Title: popB (Translocator protein PopB) in Pseudomonas aeruginosa

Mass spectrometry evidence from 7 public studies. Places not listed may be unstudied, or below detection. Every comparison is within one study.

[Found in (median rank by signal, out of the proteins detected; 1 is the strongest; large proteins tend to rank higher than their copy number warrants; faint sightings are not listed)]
  cultured cells	no. 1500 of 2800 (5 studies, 470 to 2500)
  cultured cells (Pseudomonas aeruginosa with Pseudomonas phage phiKZ)	no. 2300 of 3300 (1 study)

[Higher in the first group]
  Pseudomonas aeruginosa UCBPP-PA14 cells in MOPS minimal medium | nutrient-replete growth vs 48 h nitrogen starvation | 65x (n=4)

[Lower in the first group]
  Pseudomonas aeruginosa clinical isolate LESB58 grown in cation-adjusted Mueller-Hinton broth | hydrogen peroxide (2 h) vs untreated 2 h control | 13x (n=4)
  Pseudomonas aeruginosa clinical isolate LESB58 grown in cation-adjusted Mueller-Hinton broth | carbenicillin (4 h) vs untreated 4 h control | 4.1x (n=4)
  Pseudomonas aeruginosa cultured in LB medium to early stationary phase | oxaborole-resistant mutant 5 vs wild type | quantified only in Wild type (n=4)
  Pseudomonas aeruginosa cultured in LB medium to early stationary phase | oxaborole-resistant mutant 11 vs wild type | 1.5x (n=4)